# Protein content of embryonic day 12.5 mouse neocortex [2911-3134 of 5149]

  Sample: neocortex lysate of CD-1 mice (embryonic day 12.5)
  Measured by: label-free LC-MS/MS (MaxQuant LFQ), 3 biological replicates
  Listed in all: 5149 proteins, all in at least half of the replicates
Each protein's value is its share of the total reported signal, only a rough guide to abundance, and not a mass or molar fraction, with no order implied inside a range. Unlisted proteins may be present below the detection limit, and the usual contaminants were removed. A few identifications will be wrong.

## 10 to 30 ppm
  A2m (Alpha-2-macroglobulin-P)
  Aatf (Protein AATF)
  Abi2 (Abl interactor 2)
  Agpat3 (1-acyl-sn-glycerol-3-phosphate acyltransferase gamma)
  Ak1 (Adenylate kinase isoenzyme 1)
  Aldh6a1 (Methylmalonate-semialdehyde/malonate-semialdehyde dehydrogenase [acylating], mitochondrial)
  Amz2 (Archaemetzincin-2)
  Ank3 (Ankyrin 3, epithelial)
  Arfgap3 (ADP-ribosylation factor GTPase-activating protein 3)
  Arfip1 (Arfaptin-1)
  Arhgap12 (Rho GTPase-activating protein 12)
  Arhgap31 (Rho GTPase-activating protein 31)
  Armt1 (Damage-control phosphatase ARMT1)
  Arpc1b (Actin-related protein 2/3 complex subunit 1B)
  Asah1 (Acid ceramidase)
  Atl1 (Atlastin-1)
  Atp5me (ATP synthase F(0) complex subunit e, mitochondrial)
  Atp5mg (ATP synthase F(0) complex subunit g, mitochondrial)
  Bcl2l13 (Bcl-2-like protein 13)
  Brd1 (Bromodomain-containing protein 1)
  Brd3 (Bromodomain-containing protein 3)
  Brd7 (Bromodomain-containing protein 7)
  Brd8 (Bromodomain-containing protein 8)
  Brix1 (Ribosome biogenesis protein BRX1 homolog)
  Brk1 (Protein BRICK1)
  Bub1b (Mitotic checkpoint serine/threonine-protein kinase BUB1 beta)
  Casp6 (Caspase-6)
  Ccdc25 (Coiled-coil domain-containing protein 25)
  Ccdc43 (Coiled-coil domain-containing protein 43)
  Ccs (Copper chaperone for superoxide dismutase)
  Cdk13 (Cyclin-dependent kinase 13)
  Cdkn1c (Cyclin-dependent kinase inhibitor 1C)
  Cebpz (CCAAT/enhancer-binding protein zeta)
  Celsr1 (Cadherin EGF LAG seven-pass G-type receptor 1)
  Chaf1b (Chromatin assembly factor 1 subunit B)
  Chchd6 (MICOS complex subunit Mic25)
  Chd1 (Chromodomain-helicase-DNA-binding protein 1)
  Chrac1 (Chromatin accessibility complex protein 1)
  Clstn1 (Calsyntenin-1)
  Clvs1 (Clavesin-1)
  Cmas (N-acylneuraminate cytidylyltransferase)
  Cnot7 (CCR4-NOT transcription complex subunit 7)
  Cog7 (Conserved oligomeric Golgi complex subunit 7)
  Col6a3 (Collagen alpha-3(VI) chain)
  Colgalt1 (Procollagen galactosyltransferase 1)
  Commd10 (COMM domain-containing protein 10)
  Commd6 (COMM domain-containing protein 6)
  Cpe (Carboxypeptidase E)
  Cpne5 (Copine-5)
  Crot (Peroxisomal carnitine O-octanoyltransferase)
  Cstf2t (Cleavage stimulation factor subunit 2 tau variant)
  Ctcf (Transcriptional repressor CTCF)
  Ctif (CBP80/20-dependent translation initiation factor)
  Dab2ip (Disabled homolog 2-interacting protein)
  Dctpp1 (dCTP pyrophosphatase 1)
  Ddrgk1 (DDRGK domain-containing protein 1)
  Ddx3y (ATP-dependent RNA helicase DDX3Y)
  Ddx47 (Probable ATP-dependent RNA helicase DDX47)
  Ddx54 (ATP-dependent RNA helicase DDX54)
  Ddx56 (Probable ATP-dependent RNA helicase DDX56)
  Dera (Deoxyribose-phosphate aldolase)
  Dgcr8 (Microprocessor complex subunit DGCR8)
  Dip2c (Dip2c protein)
  Dmd (Dystrophin)
  Dnttip2 (Deoxynucleotidyltransferase terminal-interacting protein 2)
  Dpf1 (Double PHD fingers 1)
  Eci1 (Enoyl-CoA delta isomerase 1, mitochondrial)
  Efnb2 (Ephrin-B2)
  Eif2d (Eukaryotic translation initiation factor 2D)
  Eml2 (Echinoderm microtubule-associated protein-like 2)
  Fam162a (Protein FAM162A)
  Fam76b (Protein FAM76B)
  Fam98a (Protein FAM98A)
  Fau (Ubiquitin-like FUBI-ribosomal protein eS30 fusion protein)
  Fbll1 (RNA 2'-O-methyltransferase FBLL1)
  Fbxw8 (F-box/WD repeat-containing protein 8)
  Fcsk (L-fucose kinase)
  Fdft1 (Squalene synthase)
  Fhl3 (Four and a half LIM domains protein 3)
  Fkbp10 (Peptidyl-prolyl cis-trans isomerase FKBP10)
  Flrt3 (Leucine-rich repeat transmembrane protein FLRT3)
  Focad (Focadhesin)
  Ftsj3 (pre-rRNA 2'-O-ribose RNA methyltransferase FTSJ3)
  Gap43 (Neuromodulin)
  Gatd3 (Glutamine amidotransferase-like class 1 domain-containing protein 3, mitochondrial)
  Gc (Vitamin D-binding protein)
  Gcc1 (GRIP and coiled-coil domain-containing protein 1)
  Gins4 (DNA replication complex GINS protein SLD5)
  Gkap1 (G kinase-anchoring protein 1)
  Gns (N-acetylglucosamine-6-sulfatase)
  Golga4 (Golgin subfamily A member 4)
  Golga5 (Golgin subfamily A member 5)
  Gpkow (G-patch domain and KOW motifs-containing protein)
  Gtf3c2 (General transcription factor 3C polypeptide 2)
  Haus6 (HAUS augmin-like complex, subunit 6)
  Hdac3 (Histone deacetylase 3)
  Hmga2 (High mobility group protein HMGI-C)
  Iars2 (Isoleucine--tRNA ligase, mitochondrial)
  Idh3b (Isocitrate dehydrogenase)
  Iqsec1 (IQ motif and SEC7 domain-containing protein 1)
  Jup (Junction plakoglobin)
  Keap1 (Kelch-like ECH-associated protein 1)
  Kif3b (Kinesin-like protein KIF3B)
  Klhl25 (Kelch-like protein 25)
  Lman1 (Protein ERGIC-53)
  Lrrc57 (Leucine-rich repeat-containing protein 57)
  Lsm12 (Protein LSM12)
  Maoa (Amine oxidase [flavin-containing] A)
  Mapkapk5 (MAP kinase-activated protein kinase 5)
  Me2 (NAD-dependent malic enzyme, mitochondrial)
  Med16 (Mediator of RNA polymerase II transcription subunit 16)
  Med4 (Mediator of RNA polymerase II transcription subunit 4)
  Mest (Mesoderm-specific transcript protein)
  Mettl3 (N(6)-adenosine-methyltransferase catalytic subunit METTL3)
  Mios (GATOR2 complex protein MIOS)
  Mogs (Mannosyl-oligosaccharide glucosidase)
  Mphosph10 (U3 small nucleolar ribonucleoprotein protein MPP10)
  Mprip (Myosin phosphatase Rho-interacting protein)
  Mri1 (Methylthioribose-1-phosphate isomerase)
  Mrpl12 (Large ribosomal subunit protein bL12m)
  Mrpl4 (Large ribosomal subunit protein uL4m)
  Mrpl47 (Large ribosomal subunit protein uL29m)
  Mrps5 (Small ribosomal subunit protein uS5m)
  Mrps9 (Small ribosomal subunit protein uS9m)
  Mtmr2 (Phosphatidylinositol-3,5-bisphosphate 3-phosphatase MTMR2)
  Mvb12b (Multivesicular body subunit 12B)
  Mycbp (c-Myc-binding protein)
  N4bp2 (NEDD4-binding protein 2-like 2)
  Nagk (N-acetyl-D-glucosamine kinase)
  Nck1 (SH2/SH3 adapter protein Nck1)
  Ndufa7 (NADH dehydrogenase [ubiquinone] 1 alpha subcomplex subunit 7)
  Ndufb10 (NADH dehydrogenase [ubiquinone] 1 beta subcomplex subunit 10)
  Ndufs4 (NADH dehydrogenase [ubiquinone] iron-sulfur protein 4, mitochondrial)
  Nelfe (Negative elongation factor E)
  Nip7 (60S ribosome subunit biogenesis protein NIP7 homolog)
  Nipsnap2 (Protein NipSnap homolog 2)
  Nme7 (Nucleoside diphosphate kinase homolog 7)
  Noc2l (Nucleolar complex protein 2 homolog)
  Nrxn2 (Neurexin-2)
  Nup58 (Nucleoporin p58/p45)
  Oard1 (ADP-ribose glycohydrolase OARD1)
  Orc5 (Origin recognition complex subunit 5)
  Pask (PAS domain-containing serine/threonine-protein kinase)
  Pcyt1b (Choline-phosphate cytidylyltransferase B)
  Pcyt2 (Ethanolamine-phosphate cytidylyltransferase)
  Pdhx (Pyruvate dehydrogenase protein X component, mitochondrial)
  Phactr4 (Phosphatase and actin regulator 4)
  Phyhipl (Phytanoyl-CoA hydroxylase-interacting protein-like)
  Pias2 (E3 SUMO-protein ligase PIAS2)
  Pibf1 (Progesterone immunomodulatory binding factor 1)
  Pno1 (RNA-binding protein PNO1)
  Pofut1 (GDP-fucose protein O-fucosyltransferase 1)
  Polr2j (DNA-directed RNA polymerase II subunit RPB11)
  Ppp1r14a (Protein phosphatase 1 regulatory subunit 14A)
  Preb (Guanine nucleotide-exchange factor SEC12)
  Prkaa1 (5'-AMP-activated protein kinase catalytic subunit alpha-1)
  Psmg4 (Proteasome assembly chaperone 4)
  Pten (Phosphatidylinositol 3,4,5-trisphosphate 3-phosphatase and dual-specificity protein phosphatase PTEN)
  Ptp4a1 (Protein tyrosine phosphatase type IVA 1)
  Pum3 (Pumilio homolog 3)
  Q6PIU9 (Uncharacterized protein FLJ45252 homolog)
  Q8C3W1 (Uncharacterized protein C1orf198 homolog)
  Q922M7 (Ashwin)
  Rabl6 (Rab-like protein 6)
  Ranbp6 (Ran-binding protein 6)
  Rapgef1 (CRK SH3-binding GNRP)
  Rbbp6 (E3 ubiquitin-protein ligase RBBP6)
  Rbm45 (RNA-binding protein 45)
  Reps1 (RalBP1-associated Eps domain-containing protein 1)
  Rif1 (Telomere-associated protein RIF1)
  Riox1 (Ribosomal oxygenase 1)
  Rmdn1 (Regulator of microtubule dynamics protein 1)
  Rnaseh2c (Ribonuclease H2 subunit C)
  Rpia (Ribose-5-phosphate isomerase)
  Rragc/Rragd (Ras-related GTP-binding protein C)
  S100a11 (Protein S100-A11)
  Scamp3 (Secretory carrier-associated membrane protein 3)
  Scfd2 (Sec1 family domain-containing protein 2)
  Scpep1 (Retinoid-inducible serine carboxypeptidase)
  Sdcbp (Syntenin-1)
  Selenof (Selenoprotein F)
  Senp7 (Sentrin-specific protease 7)
  Sf3b5 (Splicing factor 3B subunit 5)
  Shank2 (SH3 and multiple ankyrin repeat domains 2)
  Slc12a7 (Solute carrier family 12 member 7)
  Slc25a1 (Tricarboxylate transport protein, mitochondrial)
  Slc25a20 (Mitochondrial carnitine/acylcarnitine carrier protein)
  Slu7 (Pre-mRNA-splicing factor SLU7)
  Spart (Spartin)
  Spata13 (Spermatogenesis associated 13)
  Ssr4 (Translocon-associated protein subunit delta)
  Stat1 (Signal transducer and activator of transcription 1)
  Stat3 (Signal transducer and activator of transcription 3)
  Stx1b (Syntaxin-1B)
  Stx8 (Syntaxin-8)
  Tcf20 (Transcription factor 20)
  Tecr (Very-long-chain enoyl-CoA reductase)
  Thoc5 (THO complex subunit 5 homolog)
  Thoc7 (THO complex subunit 7 homolog)
  Tk1 (Thymidine kinase, cytosolic)
  Tom1l2 (TOM1-like protein 2)
  Tox4 (TOX high mobility group box family member 4)
  Tp53bp2 (Apoptosis-stimulating of p53 protein 2)
  Tprkb (EKC/KEOPS complex subunit Tprkb)
  Trappc8 (Trafficking protein particle complex 8)
  Trim32 (E3 ubiquitin-protein ligase TRIM32)
  Trmt1 (tRNA (guanine(26)-N(2))-dimethyltransferase)
  Uap1 (UDP-N-acetylhexosamine pyrophosphorylase)
  Unc119 (Protein unc-119 homolog A)
  Urb1 (Nucleolar pre-ribosomal-associated protein 1)
  Usp34 (Ubiquitin carboxyl-terminal hydrolase 34)
  Usp8 (Ubiquitin carboxyl-terminal hydrolase 8)
  Utp25 (U3 small nucleolar RNA-associated protein 25 homolog)
  Vapb (Vesicle-associated membrane protein-associated protein B)
  Vcam1 (Vascular cell adhesion protein 1)
  Vps11 (Vacuolar protein sorting-associated protein 11 homolog)
  Vps52 (Vacuolar protein sorting-associated protein 52 homolog)
  Vps53 (Vacuolar protein sorting-associated protein 53 homolog)
  Vti1b (Vesicle transport through interaction with t-SNAREs homolog 1B)
  Vwa5a (von Willebrand factor A domain-containing protein 5A)
  Xrn1 (5'-3' exoribonuclease 1)
  Zeb2 (Zinc finger E-box-binding homeobox 2)
  Zmym3 (Zinc finger MYM-type protein 3)
  Znf280d (Zinc finger protein 280D)